Title: HACD4 (Very-long-chain (3R)-3-hydroxyacyl-CoA dehydratase 4) in Homo sapiens

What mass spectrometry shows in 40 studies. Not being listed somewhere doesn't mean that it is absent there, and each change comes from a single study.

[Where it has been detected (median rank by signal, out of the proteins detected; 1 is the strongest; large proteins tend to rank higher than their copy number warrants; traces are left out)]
platelets  #1000 of 3500 (4 studies, 650 to 2000)
amnion  #1100 of 2100 (1 study)
blood platelets  #1300 of 2600 (4 studies, 1000 to 1700)
occipital artery  #2200 of 4200 (1 study)
blood neutrophils  #2100 of 4000 (6 studies, 1200 to 2400)
leukemic stem/progenitor cells  #3200 of 7800 (1 study)
neutrophils  #2000 of 3100 (2 studies, 1900 to 2200)
CD4+ T cells  #3200 of 7700 (1 study)
peripheral blood mononuclear cells  #3000 of 6500 (2 studies, 2900 to 3000)
IMR-90 cells  #3800 of 8100 (1 study)
peripheral blood leukemia cells  #3400 of 5600 (3 studies, 3000 to 3500)
AML blasts  #3500 of 5800 (2 studies, 3200 to 3800)
mobilized peripheral blood CD34+ cells  #4300 of 8300 (1 study)
peripheral blood AML blasts  #3800 of 5500 (1 study)
proximal tubular epithelial cells  #4300 of 6400 (1 study)
HMy2.C1R cells  #5000 of 7700 (1 study)
articular chondrocytes  #4900 of 7200 (1 study)

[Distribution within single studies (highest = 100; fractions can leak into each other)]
COG-LL-355h cells 100, Kasumi-10 cells 88, SUP-B15 cells 70, TALL-104 cells 69, down to NALM-6 cells 4

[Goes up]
human A431 epidermoid carcinoma cells | gefitinib (48 h) vs untreated, both with control siRNA | 1.3-fold (n=3)
proliferative early-passage human IMR90 lung fibroblasts | DMAG-17 (3 days) vs untreated | 1.8-fold (n=3)
human induced pluripotent stem cells differentiated into keratinocytes in culture | day 17 of differentiation vs day 0 | quantified only in Day 17 (n=5)
human U1 promonocytic cells latently infected with HIV-1 | DON vs untreated | 1.5-fold (n=3)
human U1 promonocytic cells latently infected with HIV-1 | DON plus prostratin vs untreated | 1.6-fold (n=3)
human U937 promonocytic cells | DON vs untreated | 1.6-fold (n=3)
human U937 promonocytic cells | DON plus prostratin vs untreated | 1.6-fold (n=3)
tissue-engineered human veins | reconditioning with whole blood vs decellularized | 5.4-fold (n=15)

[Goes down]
human gingival fibroblasts cultured in vitro | HSV-1 infection 36 h vs 0 h | 1.5-fold (n=3)
human induced pluripotent stem cells 201B7 vs human dermal fibroblasts HDF1388 in culture | iPSC 201B7 vs parental dermal fibroblasts | quantified only in Fibroblasts (n=3)
early-stage non-small cell lung cancer tumours | large cell neuroendocrine carcinoma vs adenocarcinoma | 1.4-fold (n=10)

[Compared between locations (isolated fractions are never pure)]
Homo sapiens CD4+ T cells | membrane/organelle fraction vs cytosol, resting cells | 9.4-fold higher (n=3)